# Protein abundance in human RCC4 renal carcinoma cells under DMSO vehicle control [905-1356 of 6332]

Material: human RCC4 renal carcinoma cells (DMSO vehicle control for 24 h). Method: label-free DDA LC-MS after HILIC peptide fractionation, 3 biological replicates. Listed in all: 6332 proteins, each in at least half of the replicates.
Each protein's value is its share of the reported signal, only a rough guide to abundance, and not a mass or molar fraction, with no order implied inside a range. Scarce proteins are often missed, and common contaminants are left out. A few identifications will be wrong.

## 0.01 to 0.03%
AASDHPPT (L-aminoadipate-semialdehyde dehydrogenase-phosphopantetheinyl transferase) [Q9NRN7]
ABCF1 (ATP-binding cassette sub-family F member 1) [Q8NE71]
ABHD14B (Putative protein-lysine deacylase ABHD14B) [Q96IU4]
ABI1 (Abl interactor 1) [Q8IZP0]
ACADVL (Very long-chain specific acyl-CoA dehydrogenase, mitochondrial) [P49748]
ACOT7 (Cytosolic acyl coenzyme A thioester hydrolase) [O00154]
ACSL4 (Long-chain-fatty-acid--CoA ligase 4) [O60488]
ACTL6A (Actin-like protein 6A) [O96019]
ADAR (Double-stranded RNA-specific adenosine deaminase) [P55265]
ADH5 (Alcohol dehydrogenase class-3) [P11766]
ADSL (Adenylosuccinate lyase) [P30566]
AGFG1 (Arf-GAP domain and FG repeat-containing protein 1) [P52594]
AGGF1 (Angiogenic factor with G patch and FHA domains 1) [Q8N302]
AIMP1 (Aminoacyl tRNA synthase complex-interacting multifunctional protein 1) [Q12904]
AIMP2 (Aminoacyl tRNA synthase complex-interacting multifunctional protein 2) [Q13155]
AK3 (GTP:AMP phosphotransferase AK3, mitochondrial) [Q9UIJ7]
ALDH7A1 (Alpha-aminoadipic semialdehyde dehydrogenase) [P49419]
ANKRD16 (Ankyrin repeat domain-containing protein 16) [Q6P6B7]
ANXA11 (Annexin A11) [P50995]
ANXA7 (Annexin A7) [P20073]
APEH (Acylamino-acid-releasing enzyme) [P13798]
ARL6IP1 (ADP-ribosylation factor-like protein 6-interacting protein 1) [Q15041]
ATOX1 (Copper transport protein ATOX1) [O00244]
ATP13A3 (Polyamine-transporting ATPase 13A3) [Q9H7F0]
ATP1B1 (Sodium/potassium-transporting ATPase subunit beta-1) [P05026]
ATP5MK (ATP synthase F(0) complex subunit k, mitochondrial) [Q96IX5]
ATP5PB (ATP synthase peripheral stalk subunit b, mitochondrial) [P24539]
ATP6V1B2 (V-type proton ATPase subunit B, brain isoform) [P21281]
ATXN2L (Ataxin-2-like protein) [Q8WWM7]
BCCIP (BRCA2 and CDKN1A-interacting protein) [Q9P287]
BCLAF1 (Bcl-2-associated transcription factor 1) [Q9NYF8]
BIN1 (Myc box-dependent-interacting protein 1) [O00499]
BRI3BP (BRI3-binding protein) [Q8WY22]
BYSL (Bystin) [Q13895]
C8orf33 (UPF0488 protein C8orf33) [Q9H7E9]
CADM1 (Cell adhesion molecule 1) [Q9BY67]
CALCOCO2 (Calcium-binding and coiled-coil domain-containing protein 2) [Q13137]
CAPRIN1 (Caprin-1) [Q14444]
CARHSP1 (Calcium-regulated heat-stable protein 1) [Q9Y2V2]
CARS2 (Probable cysteine--tRNA ligase, mitochondrial) [Q9HA77]
CAT (Catalase) [P04040]
CBR3 (Carbonyl reductase [NADPH] 3) [O75828]
CCAR2 (Cell cycle and apoptosis regulator protein 2) [Q8N163]
CCDC9B (Coiled-coil domain-containing protein 9B) [Q6ZUT6]
CCN1 (CCN family member 1) [O00622]
CDC5L (Cell division cycle 5-like protein) [Q99459]
CDH2 (Cadherin-2) [P19022]
CDK1 (Cyclin-dependent kinase 1) [P06493]
CDK12 (Cyclin-dependent kinase 12) [Q9NYV4]
CEBPZ (CCAAT/enhancer-binding protein zeta) [Q03701]
CGN (Cingulin) [Q9P2M7]
CHCHD3 (MICOS complex subunit MIC19) [Q9NX63]
CHMP1A (Charged multivesicular body protein 1a) [Q9HD42]
CHORDC1 (Cysteine and histidine-rich domain-containing protein 1) [Q9UHD1]
CIRBP (Cold-inducible RNA-binding protein) [Q14011]
CIT (Citron Rho-interacting kinase) [O14578]
CLPTM1 (Putative lipid scramblase CLPTM1) [O96005]
CLTA (Clathrin light chain A) [P09496]
CNPY2 (Protein canopy homolog 2) [Q9Y2B0]
COL4A2 (Collagen alpha-2(IV) chain) [P08572]
COPE (Coatomer subunit epsilon) [O14579]
CORO1B (Coronin-1B) [Q9BR76]
COX6C (Cytochrome c oxidase subunit 6C) [P09669]
COX7A2 (Cytochrome c oxidase subunit 7A2, mitochondrial) [P14406]
CPSF6 (Cleavage and polyadenylation specificity factor subunit 6) [Q16630]
CPT2 (Carnitine O-palmitoyltransferase 2, mitochondrial) [P23786]
CRBN (Protein cereblon) [Q96SW2]
CRTAP (Cartilage-associated protein) [O75718]
CSDE1 (Cold shock domain-containing protein E1) [O75534]
CSNK2A1/CSNK2A3 (Casein kinase II subunit alpha) [P68400]
CTSL (Procathepsin L) [P07711]
CUL4B (Cullin-4B) [Q13620]
DAZAP1 (DAZ-associated protein 1) [Q96EP5]
DCTN1 (Dynactin subunit 1) [Q14203]
DCTN2 (Dynactin subunit 2) [Q13561]
DCTPP1 (dCTP pyrophosphatase 1) [Q9H773]
DDRGK1 (DDRGK domain-containing protein 1) [Q96HY6]
DDX18 (ATP-dependent RNA helicase DDX18) [Q9NVP1]
DDX19A (ATP-dependent RNA helicase DDX19A) [Q9NUU7]
DDX39A (ATP-dependent RNA helicase DDX39A) [O00148]
DDX56 (Probable ATP-dependent RNA helicase DDX56) [Q9NY93]
DDX6 (Probable ATP-dependent RNA helicase DDX6) [P26196]
DENR (Density-regulated protein) [O43583]
DHX15 (ATP-dependent RNA helicase DHX15) [O43143]
DKC1 (H/ACA ribonucleoprotein complex subunit DKC1) [O60832]
DLAT (Dihydrolipoyllysine-residue acetyltransferase component of pyruvate dehydrogenase complex, mitochondrial) [P10515]
DLG1 (Disks large homolog 1) [Q12959]
DLST (Dihydrolipoyllysine-residue succinyltransferase component of 2-oxoglutarate dehydrogenase complex, mitochondrial) [P36957]
DNAJA2 (DnaJ homolog subfamily A member 2) [O60884]
DNAJC7 (DnaJ homolog subfamily C member 7) [Q99615]
DNASE2 (Deoxyribonuclease-2-alpha) [O00115]
DNMBP (Dynamin-binding protein) [Q6XZF7]
DNPH1 (5-hydroxymethyl-dUMP N-hydrolase) [O43598]
DNTTIP2 (Deoxynucleotidyltransferase terminal-interacting protein 2) [Q5QJE6]
DPP3 (Dipeptidyl peptidase 3) [Q9NY33]
DST (Dystonin) [Q03001]
DTD1 (D-aminoacyl-tRNA deacylase 1) [Q8TEA8]
DTYMK (Thymidylate kinase) [P23919]
DUSP3 (Dual specificity protein phosphatase 3) [P51452]
DXO (Decapping and exoribonuclease protein) [O77932]
DYNC1LI2 (Cytoplasmic dynein 1 light intermediate chain 2) [O43237]
DYNC2H1 (Cytoplasmic dynein 2 heavy chain 1) [Q8NCM8]
DYNLRB1 (Dynein light chain roadblock-type 1) [Q9NP97]
DYSF (Dysferlin) [O75923]
EBP (3-beta-hydroxysteroid-Delta(8),Delta(7)-isomerase) [Q15125]
ECH1 (Delta(3,5)-Delta(2,4)-dienoyl-CoA isomerase, mitochondrial) [Q13011]
ECI1 (Enoyl-CoA delta isomerase 1, mitochondrial) [P42126]
ECI2 (Enoyl-CoA delta isomerase 2) [O75521]
EEA1 (Early endosome antigen 1) [Q15075]
EFHD2 (EF-hand domain-containing protein D2) [Q96C19]
EGFR (Epidermal growth factor receptor) [P00533]
EHD1 (EH domain-containing protein 1) [Q9H4M9]
EIF1AX/EIF1AY (Eukaryotic translation initiation factor 1A, X-chromosomal) [P47813]
EIF2A (Eukaryotic translation initiation factor 2A) [Q9BY44]
EIF2AK2 (Interferon-induced, double-stranded RNA-activated protein kinase) [P19525]
EIF2B4 (Translation initiation factor eIF2B subunit delta) [Q9UI10]
EIF3D (Eukaryotic translation initiation factor 3 subunit D) [O15371]
EIF3E (Eukaryotic translation initiation factor 3 subunit E) [P60228]
EIF3F (Eukaryotic translation initiation factor 3 subunit F) [O00303]
EIF3H (Eukaryotic translation initiation factor 3 subunit H) [O15372]
EIF3K (Eukaryotic translation initiation factor 3 subunit K) [Q9UBQ5]
EIF3M (Eukaryotic translation initiation factor 3 subunit M) [Q7L2H7]
EIF4A2 (Eukaryotic initiation factor 4A-II) [Q14240]
EIF4E (Eukaryotic translation initiation factor 4E) [P06730]
EIF5B (Eukaryotic translation initiation factor 5B) [O60841]
ELOVL5 (Very long chain fatty acid elongase 5) [Q9NYP7]
ENO3 (Beta-enolase) [P13929]
ENOPH1 (Enolase-phosphatase E1) [Q9UHY7]
EPB41L2 (Band 4.1-like protein 2) [O43491]
EPB41L3 (Band 4.1-like protein 3) [Q9Y2J2]
ERLIN1 (Erlin-1) [O75477]
ERP44 (Endoplasmic reticulum resident protein 44) [Q9BS26]
ESF1 (ESF1 homolog) [Q9H501]
ESYT1 (Extended synaptotagmin-1) [Q9BSJ8]
ESYT2 (Extended synaptotagmin-2) [A0FGR8]
ETF1 (Eukaryotic peptide chain release factor subunit 1) [P62495]
FAHD1 (Oxaloacetate tautomerase FAHD1, mitochondrial) [Q6P587]
FAM136A (Protein FAM136A) [Q96C01]
FKBP15 (FK506-binding protein 15) [Q5T1M5]
FKBP3 (Peptidyl-prolyl cis-trans isomerase FKBP3) [Q00688]
FLII (Protein flightless-1 homolog) [Q13045]
GCN1 (Stalled ribosome sensor GCN1) [Q92616]
GET3 (ATPase GET3) [O43681]
GFPT1 (Glutamine--fructose-6-phosphate aminotransferase [isomerizing] 1) [Q06210]
GGCT (Gamma-glutamylcyclotransferase) [O75223]
GLIPR2 (Golgi-associated plant pathogenesis-related protein 1) [Q9H4G4]
GMFB (Glia maturation factor beta) [P60983]
GMPS (GMP synthase [glutamine-hydrolyzing]) [P49915]
GNAI3 (Guanine nucleotide-binding protein G(i) subunit alpha-3) [P08754]
GPHN (Gephyrin) [Q9NQX3]
GRPEL1 (GrpE protein homolog 1, mitochondrial) [Q9HAV7]
GSN (Gelsolin) [P06396]
GSS (Glutathione synthetase) [P48637]
HACD3 (Very-long-chain (3R)-3-hydroxyacyl-CoA dehydratase 3) [Q9P035]
HARS1 (Histidine--tRNA ligase, cytoplasmic) [P12081]
HERC2 (E3 ubiquitin-protein ligase HERC2) [O95714]
HEXB (Beta-hexosaminidase subunit beta) [P07686]
HIP1R (Huntingtin-interacting protein 1-related protein) [O75146]
HK2 (Hexokinase-2) [P52789]
HKDC1 (Hexokinase HKDC1) [Q2TB90]
HLA-C (HLA class I histocompatibility antigen, C alpha chain) [P10321]
HMGB2 (High mobility group protein B2) [P26583]
HMOX2 (Heme oxygenase 2) [P30519]
HNRNPH3 (Heterogeneous nuclear ribonucleoprotein H3) [P31942]
HNRNPUL1 (Heterogeneous nuclear ribonucleoprotein U-like protein 1) [Q9BUJ2]
HP1BP3 (Heterochromatin protein 1-binding protein 3) [Q5SSJ5]
HPCAL1/HPCA (Hippocalcin-like protein 1) [P37235]
HSD17B10 (3-hydroxyacyl-CoA dehydrogenase type-2) [Q99714]
HSD17B12 (Very-long-chain 3-oxoacyl-CoA reductase) [Q53GQ0]
HSD17B4 (Peroxisomal multifunctional enzyme type 2) [P51659]
HSPH1 (Heat shock protein 105 kDa) [Q92598]
HUWE1 (E3 ubiquitin-protein ligase HUWE1) [Q7Z6Z7]
IARS1 (Isoleucine--tRNA ligase, cytoplasmic) [P41252]
IGF2BP2 (Insulin-like growth factor 2 mRNA-binding protein 2) [Q9Y6M1]
IGF2BP3 (Insulin-like growth factor 2 mRNA-binding protein 3) [O00425]
IGFBP3 (Insulin-like growth factor-binding protein 3) [P17936]
IGFBP7 (Insulin-like growth factor-binding protein 7) [Q16270]
IL6ST (Interleukin-6 receptor subunit beta) [P40189]
ITM2B (Integral membrane protein 2B) [Q9Y287]
JCAD (Junctional cadherin 5-associated protein) [Q9P266]
KHDRBS1 (KH domain-containing, RNA-binding, signal transduction-associated protein 1) [Q07666]
KIF1B (Kinesin-like protein KIF1B) [O60333]
KIF4A (Chromosome-associated kinesin KIF4A) [O95239]
KIF5B (Kinesin-1 heavy chain) [P33176]
KIFC1 (Kinesin-like protein KIFC1) [Q9BW19]
KPNA2 (Importin subunit alpha-1) [P52292]
KTN1 (Kinectin) [Q86UP2]
L1CAM (Neural cell adhesion molecule L1) [P32004]
LACTB (Serine beta-lactamase-like protein LACTB, mitochondrial) [P83111]
LAMC1 (Laminin subunit gamma-1) [P11047]
LAMP2 (Lysosome-associated membrane glycoprotein 2) [P13473]
LARP4 (La-related protein 4) [Q71RC2]
LARP6 (La-related protein 6) [Q9BRS8]
LARS1 (Leucine--tRNA ligase, cytoplasmic) [Q9P2J5]
LBR (Delta(14)-sterol reductase LBR) [Q14739]
LOXL2 (Lysyl oxidase homolog 2) [Q9Y4K0]
LTA4H (Leukotriene A-4 hydrolase) [P09960]
MAGOHB (Protein mago nashi homolog 2) [Q96A72]
MAN2A1 (Alpha-mannosidase 2) [Q16706]
MAP1LC3B2/MAP1LC3B (Microtubule-associated protein 1 light chain 3 beta 2) [A6NCE7]
MAP2K2 (Dual specificity mitogen-activated protein kinase kinase 2) [P36507]
MAPK1 (Mitogen-activated protein kinase 1) [P28482]
MARS1 (Methionine--tRNA ligase, cytoplasmic) [P56192]
MAT2B (Methionine adenosyltransferase 2 subunit beta) [Q9NZL9]
MBOAT7 (Membrane-bound acylglycerophosphatidylinositol O-acyltransferase MBOAT7) [Q96N66]
MCM3 (DNA replication licensing factor MCM3) [P25205]
MCM4 (DNA replication licensing factor MCM4) [P33991]
MCM5 (DNA replication licensing factor MCM5) [P33992]
MCM6 (DNA replication licensing factor MCM6) [Q14566]
MCM7 (DNA replication licensing factor MCM7) [P33993]
MCMBP (Mini-chromosome maintenance complex-binding protein) [Q9BTE3]
MCTS1 (Malignant T-cell-amplified sequence 1) [Q9ULC4]
ME1 (NADP-dependent malic enzyme) [P48163]
MEAK7 (MTOR-associated protein MEAK7) [Q6P9B6]
MED24 (Mediator of RNA polymerase II transcription subunit 24) [O75448]
MKI67 (Proliferation marker protein Ki-67) [P46013]
MMADHC (Cobalamin trafficking protein CblD) [Q9H3L0]
MROH1 (Maestro heat-like repeat-containing protein family member 1) [Q8NDA8]
MRPL58 (Large ribosomal subunit protein mL62) [Q14197]
MRPS27 (Small ribosomal subunit protein mS27) [Q92552]
MT2A/MT1G (Metallothionein-2) [P02795]
MTCH2 (Mitochondrial carrier homolog 2) [Q9Y6C9]
MYLK (Myosin light chain kinase, smooth muscle) [Q15746]
MYO1B (Unconventional myosin-Ib) [O43795]
MYO1E (Unconventional myosin-Ie) [Q12965]
NCOA5 (Nuclear receptor coactivator 5) [Q9HCD5]
NDUFA10 (NADH dehydrogenase [ubiquinone] 1 alpha subcomplex subunit 10, mitochondrial) [O95299]
NDUFS3 (NADH dehydrogenase [ubiquinone] iron-sulfur protein 3, mitochondrial) [O75489]
NDUFV1 (NADH dehydrogenase [ubiquinone] flavoprotein 1, mitochondrial) [P49821]
NEDD8 (Ubiquitin-like protein NEDD8) [Q15843]
NEU1 (Sialidase-1) [Q99519]
NIP7 (60S ribosome subunit biogenesis protein NIP7 homolog) [Q9Y221]
NMT1 (Glycylpeptide N-tetradecanoyltransferase 1) [P30419]
NOL7 (U3 small nucleolar RNA-associated protein NOL7) [Q9UMY1]
NOP16 (Nucleolar protein 16) [Q9Y3C1]
NOSIP (Nitric oxide synthase-interacting protein) [Q9Y314]
NPLOC4 (Nuclear protein localization protein 4 homolog) [Q8TAT6]
NRAS (GTPase NRas) [P01111]
NRBP1 (Nuclear receptor-binding protein) [Q9UHY1]
NSUN2 (RNA cytosine C(5)-methyltransferase NSUN2) [Q08J23]
NUDC (Nuclear migration protein nudC) [Q9Y266]
NUDT5 (ADP-sugar pyrophosphatase) [Q9UKK9]
NUMA1 (Nuclear mitotic apparatus protein 1) [Q14980]
NUP153 (Nuclear pore complex protein Nup153) [P49790]
NXN (Nucleoredoxin) [Q6DKJ4]
OGFR (Opioid growth factor receptor) [Q9NZT2]
P3H1 (Prolyl 3-hydroxylase 1) [Q32P28]
P4HA1 (Prolyl 4-hydroxylase subunit alpha-1) [P13674]
PABPC4 (Polyadenylate-binding protein 4) [Q13310]
PABPC4L (Polyadenylate-binding protein 4-like) [P0CB38]
PACSIN2 (Protein kinase C and casein kinase substrate in neurons protein 2) [Q9UNF0]
PAFAH1B2 (Platelet-activating factor acetylhydrolase IB subunit alpha2) [P68402]
PAFAH1B3 (Platelet-activating factor acetylhydrolase IB subunit alpha1) [Q15102]
PALM2AKAP2 (PALM2-AKAP2 fusion protein) [Q9Y2D5]
PAPSS2 (Bifunctional 3'-phosphoadenosine 5'-phosphosulfate synthase 2) [O95340]
PCBD1 (Pterin-4-alpha-carbinolamine dehydratase) [P61457]
PDAP1 (28 kDa heat- and acid-stable phosphoprotein) [Q13442]
PDHB (Pyruvate dehydrogenase E1 component subunit beta, mitochondrial) [P11177]
PDLIM7 (PDZ and LIM domain protein 7) [Q9NR12]
PDXDC1 (Pyridoxal-dependent decarboxylase domain-containing protein 1) [Q6P996]
PDZK1/PDZK1P1 (Na(+)/H(+) exchange regulatory cofactor NHE-RF3) [Q5T2W1]
PEPD (Xaa-Pro dipeptidase) [P12955]
PEX1 (Peroxisomal ATPase PEX1) [O43933]
PFDN2 (Prefoldin subunit 2) [Q9UHV9]
PFDN4 (Prefoldin subunit 4) [Q9NQP4]
PFDN6 (Prefoldin subunit 6) [O15212]
PFKL (ATP-dependent 6-phosphofructokinase, liver type) [P17858]
PGM3 (Phosphoacetylglucosamine mutase) [O95394]
PHIP (PH-interacting protein) [Q8WWQ0]
PHLDB1 (Pleckstrin homology-like domain family B member 1) [Q86UU1]
PICALM (Phosphatidylinositol-binding clathrin assembly protein) [Q13492]
PIGS (GPI-anchor transamidase component PIGS) [Q96S52]
PLEKHA5 (Pleckstrin homology domain-containing family A member 5) [Q9HAU0]
PLOD1 (Procollagen-lysine,2-oxoglutarate 5-dioxygenase 1) [Q02809]
PLOD3 (Multifunctional procollagen lysine hydroxylase and glycosyltransferase LH3) [O60568]
PNP (Purine nucleoside phosphorylase) [P00491]
POGLUT2 (Protein O-glucosyltransferase 2) [Q6UW63]
POLDIP2 (Polymerase delta-interacting protein 2) [Q9Y2S7]
POLR2B (DNA-directed RNA polymerase II subunit RPB2) [P30876]
POLR2C (DNA-directed RNA polymerase II subunit RPB3) [P19387]
POLR2H (DNA-directed RNA polymerases I, II, and III subunit RPABC3) [P52434]
PPIL1 (Peptidyl-prolyl cis-trans isomerase-like 1) [Q9Y3C6]
PPM1G (Protein phosphatase 1G) [O15355]
PPP1CC (Serine/threonine-protein phosphatase PP1-gamma catalytic subunit) [P36873]
PPP1R12A (Protein phosphatase 1 regulatory subunit 12A) [O14974]
PPP1R13L (RelA-associated inhibitor) [Q8WUF5]
PPP1R18 (Phostensin) [Q6NYC8]
PPP1R8 (Nuclear inhibitor of protein phosphatase 1) [Q12972]
PPP2CA (Serine/threonine-protein phosphatase 2A catalytic subunit alpha isoform) [P67775]
PREP (Prolyl endopeptidase) [P48147]
PRKAR2A (cAMP-dependent protein kinase type II-alpha regulatory subunit) [P13861]
PRKRA (Interferon-inducible double-stranded RNA-dependent protein kinase activator A) [O75569]
PRRC1 (Protein PRRC1) [Q96M27]
PRRC2C (Protein PRRC2C) [Q9Y520]
PSAT1 (Phosphoserine aminotransferase) [Q9Y617]
PSMB1 (Proteasome subunit beta type-1) [P20618]
PSMB2 (Proteasome subunit beta type-2) [P49721]
PSMB3 (Proteasome subunit beta type-3) [P49720]
PSMB5 (Proteasome subunit beta type-5) [P28074]
PSMB6 (Proteasome subunit beta type-6) [P28072]
PSMB7 (Proteasome subunit beta type-7) [Q99436]
PSMC3 (26S proteasome regulatory subunit 6A) [P17980]
PSMC4 (26S proteasome regulatory subunit 6B) [P43686]
PSMC5 (26S proteasome regulatory subunit 8) [P62195]
PSMC6 (26S proteasome regulatory subunit 10B) [P62333]
PSMD1 (26S proteasome non-ATPase regulatory subunit 1) [Q99460]
PSMD10 (26S proteasome non-ATPase regulatory subunit 10) [O75832]
PSMD13 (26S proteasome non-ATPase regulatory subunit 13) [Q9UNM6]
PSMD3 (26S proteasome non-ATPase regulatory subunit 3) [O43242]
PSMD4 (26S proteasome non-ATPase regulatory subunit 4) [P55036]
PSME2 (Proteasome activator complex subunit 2) [Q9UL46]
PTPN1 (Tyrosine-protein phosphatase non-receptor type 1) [P18031]
PUF60 (Poly(U)-binding-splicing factor PUF60) [Q9UHX1]
PURA (Transcriptional activator protein Pur-alpha) [Q00577]
QARS1 (Glutamine--tRNA ligase) [P47897]
RAB18 (Ras-related protein Rab-18) [Q9NP72]
RAB1B (Ras-related protein Rab-1B) [Q9H0U4]
RAI14 (Ankycorbin) [Q9P0K7]
RALA (Ras-related protein Ral-A) [P11233]
RALB (Ras-related protein Ral-B) [P11234]
RAPGEF6 (Rap guanine nucleotide exchange factor 6) [Q8TEU7]
RBBP7 (Histone-binding protein RBBP7) [Q16576]
RBBP9 (Serine hydrolase RBBP9) [O75884]
RBM14 (RNA-binding protein 14) [Q96PK6]
RBM25 (RNA-binding protein 25) [P49756]
RBM4 (RNA-binding protein 4) [Q9BWF3]
RDX (Radixin) [P35241]
RHOA (Transforming protein RhoA) [P61586]
RILPL1 (RILP-like protein 1) [Q5EBL4]
RMDN2 (Regulator of microtubule dynamics protein 2) [Q96LZ7]
RNPEP (Aminopeptidase B) [Q9H4A4]
RPF2 (Ribosome production factor 2 homolog) [Q9H7B2]
RPS27L (Ribosomal protein eS27-like) [Q71UM5]
RRAS (Ras-related protein R-Ras) [P10301]
RRP1 (Ribosomal RNA processing protein 1 homolog A) [P56182]
RSL24D1 (Probable ribosome biogenesis protein RLP24) [Q9UHA3]
RSU1 (Ras suppressor protein 1) [Q15404]
RTN3 (Reticulon-3) [O95197]
RTRAF (RNA transcription, translation and transport factor protein) [Q9Y224]
RUVBL2 (RuvB-like 2) [Q9Y230]
SARS1 (Serine--tRNA ligase, cytoplasmic) [P49591]
SART1 (U4/U6.U5 tri-snRNP-associated protein 1) [O43290]
SBDS (Ribosome maturation protein SBDS) [Q9Y3A5]
SCP2 (Sterol carrier protein 2) [P22307]
SDCBP (Syntenin-1) [O00560]
SDHA (Succinate dehydrogenase [ubiquinone] flavoprotein subunit, mitochondrial) [P31040]
SEC31A (Protein transport protein Sec31A) [O94979]
SEPTIN10 (Septin-10) [Q9P0V9]
SEPTIN8 (Septin-8) [Q92599]
SERPINB6 (Serpin B6) [P35237]
SF3A3 (Splicing factor 3A subunit 3) [Q12874]
SF3B1 (Splicing factor 3B subunit 1) [O75533]
SF3B3 (Splicing factor 3B subunit 3) [Q15393]
SGPL1 (Sphingosine-1-phosphate lyase 1) [O95470]
SGTA (Small glutamine-rich tetratricopeptide repeat-containing protein alpha) [O43765]
SH3BP4 (SH3 domain-binding protein 4) [Q9P0V3]
SKP1 (S-phase kinase-associated protein 1) [P63208]
SLC1A5 (Neutral amino acid transporter B(0)) [Q15758]
SLC25A11 (Mitochondrial 2-oxoglutarate/malate carrier protein) [Q02978]
SLC25A13 (Electrogenic aspartate/glutamate antiporter SLC25A13, mitochondrial) [Q9UJS0]
SLC25A24 (Mitochondrial adenyl nucleotide antiporter SLC25A24) [Q6NUK1]
SLIRP (SRA stem-loop-interacting RNA-binding protein, mitochondrial) [Q9GZT3]
SMARCA5 (SWI/SNF-related matrix-associated actin-dependent regulator of chromatin subfamily A member 5) [O60264]
SMC1A (Structural maintenance of chromosomes protein 1A) [Q14683]
SMC3 (Structural maintenance of chromosomes protein 3) [Q9UQE7]
SMC5 (Structural maintenance of chromosomes protein 5) [Q8IY18]
SNRNP40 (U5 small nuclear ribonucleoprotein 40 kDa protein) [Q96DI7]
SNRNP70 (U1 small nuclear ribonucleoprotein 70 kDa) [P08621]
SNRPA1 (U2 small nuclear ribonucleoprotein A') [P09661]
SNRPB/SNRPN (Small nuclear ribonucleoprotein-associated proteins B and B') [P14678]
SNW1 (SNW domain-containing protein 1) [Q13573]
SOD1 (Superoxide dismutase [Cu-Zn]) [P00441]
SORBS3 (Vinexin) [O60504]
SORD (Sorbitol dehydrogenase) [Q00796]
SPCS3 (Signal peptidase complex subunit 3) [P61009]
SRP68 (Signal recognition particle subunit SRP68) [Q9UHB9]
SRP72 (Signal recognition particle subunit SRP72) [O76094]
SRP9 (Signal recognition particle 9 kDa protein) [P49458]
SRPRB (Signal recognition particle receptor subunit beta) [Q9Y5M8]
SRRM2 (Serine/arginine repetitive matrix protein 2) [Q9UQ35]
SSB (Lupus La protein) [P05455]
SSR1 (Translocon-associated protein subunit alpha) [P43307]
SSR4 (Translocon-associated protein subunit delta) [P51571]
STAU1 (Double-stranded RNA-binding protein Staufen homolog 1) [O95793]
STOM (Stomatin) [P27105]
STX7 (Syntaxin-7) [O15400]
SUCLG1 (Succinate--CoA ligase [ADP/GDP-forming] subunit alpha, mitochondrial) [P53597]
SUCLG2 (Succinate--CoA ligase [GDP-forming] subunit beta, mitochondrial) [Q96I99]
SUGP2 (SURP and G-patch domain-containing protein 2) [Q8IX01]
SUMO1 (Small ubiquitin-related modifier 1) [P63165]
SUN2 (SUN domain-containing protein 2) [Q9UH99]
SUPT16H (FACT complex subunit SPT16) [Q9Y5B9]
SYNE2 (Nesprin-2) [Q8WXH0]
TARS1 (Threonine--tRNA ligase 1, cytoplasmic) [P26639]
TAX1BP3 (Tax1-binding protein 3) [O14907]
TBCB (Tubulin-folding cofactor B) [Q99426]
TCOF1 (Treacle protein) [Q13428]
TECR (Very-long-chain enoyl-CoA reductase) [Q9NZ01]
TES (Testin) [Q9UGI8]
TFG (Protein TFG) [Q92734]
TGM2 (Protein-glutamine gamma-glutamyltransferase 2) [P21980]
TGOLN2 (Trans-Golgi network integral membrane protein 2) [O43493]
THRAP3 (Thyroid hormone receptor-associated protein 3) [Q9Y2W1]
THUMPD1 (THUMP domain-containing protein 1) [Q9NXG2]
TMEM109 (Voltage-gated monoatomic cation channel TMEM109) [Q9BVC6]
TMEM33 (Transmembrane protein 33) [P57088]
TMX2 (Thioredoxin-related transmembrane protein 2) [Q9Y320]
TMX3 (Protein disulfide-isomerase TMX3) [Q96JJ7]
TOMM20 (Mitochondrial import receptor subunit TOM20 homolog) [Q15388]
TOP1 (DNA topoisomerase 1) [P11387]
TOR1AIP2 (Torsin-1A-interacting protein 2) [Q8NFQ8]
TPD52 (Tumor protein D52) [P55327]
TPP2 (Tripeptidyl-peptidase 2) [P29144]
TPR (Nucleoprotein TPR) [P12270]
TRA2A (Transformer-2 protein homolog alpha) [Q13595]
TRA2B (Transformer-2 protein homolog beta) [P62995]
TRAP1 (Heat shock protein 75 kDa, mitochondrial) [Q12931]
TRIM25 (E3 ubiquitin/ISG15 ligase TRIM25) [Q14258]
TRIM27 (Zinc finger protein RFP) [P14373]
TRIM56 (E3 ubiquitin-protein ligase TRIM56) [Q9BRZ2]
TWF1 (Twinfilin-1) [Q12792]
TXNL1 (Thioredoxin-like protein 1) [O43396]
TXNRD1 (Thioredoxin reductase 1, cytoplasmic) [Q16881]
U2AF1 (Splicing factor U2AF 35 kDa subunit) [Q01081]
UBA2 (SUMO-activating enzyme subunit 2) [Q9UBT2]
UBA6 (Ubiquitin-like modifier-activating enzyme 6) [A0AVT1]
UBAP2L (Ubiquitin-associated protein 2-like) [Q14157]
UBE2I (SUMO-conjugating enzyme UBC9) [P63279]
UBFD1 (Ubiquitin domain-containing protein UBFD1) [O14562]
UBQLN2 (Ubiquilin-2) [Q9UHD9]
UCHL3 (Ubiquitin carboxyl-terminal hydrolase isozyme L3) [P15374]
UFM1 (Ubiquitin-fold modifier 1) [P61960]
UGP2 (UTP--glucose-1-phosphate uridylyltransferase) [Q16851]
UMPS (Uridine 5'-monophosphate synthase) [P11172]
UPF1 (Regulator of nonsense transcripts 1) [Q92900]
UQCRC1 (Cytochrome b-c1 complex subunit 1, mitochondrial) [P31930]
USP5 (Ubiquitin carboxyl-terminal hydrolase 5) [P45974]
UTP11 (Probable U3 small nucleolar RNA-associated protein 11) [Q9Y3A2]
UTP18 (U3 small nucleolar RNA-associated protein 18 homolog) [Q9Y5J1]
VAMP3 (Vesicle-associated membrane protein 3) [Q15836]
VAPB (Vesicle-associated membrane protein-associated protein B/C) [O95292]
VKORC1 (Vitamin K epoxide reductase complex subunit 1) [Q9BQB6]
VPS26A (Vacuolar protein sorting-associated protein 26A) [O75436]
VPS29 (Vacuolar protein sorting-associated protein 29) [Q9UBQ0]
WASHC4 (WASH complex subunit 4) [Q2M389]
WDFY1 (WD repeat and FYVE domain-containing protein 1) [Q8IWB7]
XPO1 (Exportin-1) [O14980]
XRCC1 (DNA repair protein XRCC1) [P18887]
XRN2 (5'-3' exoribonuclease 2) [Q9H0D6]
YKT6 (Synaptobrevin homolog YKT6) [O15498]
ZC3HAV1L (Zinc finger CCCH-type antiviral protein 1-like) [Q96H79]
ZFYVE26 (Zinc finger FYVE domain-containing protein 26) [Q68DK2]